Tb927.10.5810, The ARF-like 2 binding protein BART, putative, Trypanosoma brucei

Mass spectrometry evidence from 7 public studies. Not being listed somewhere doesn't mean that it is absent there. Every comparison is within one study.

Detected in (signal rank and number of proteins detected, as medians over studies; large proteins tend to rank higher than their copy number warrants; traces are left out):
  bloodstream form: rank 43 of 3900 (1 study)
  cultured cells: rank 100 of 3700 (4 studies, 34 to 520)

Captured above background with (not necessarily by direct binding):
  PABP1-TurboID pull-down vs untagged wild-type control — streptavidin pull-downs of biotinylated proteins from Trypanosoma brucei bloodstream-form cells — quantified only in PABP1 bait (n=3)
  CARP3-BirA* proximity labelling vs control — streptavidin pull-downs from Trypanosoma brucei bloodstream forms — 9.4× (n=3)
  Y14-TurboID pull-down vs parental control — streptavidin pull-downs from soluble fraction of Trypanosoma brucei procyclic cells — quantified only in Y14 (n=2)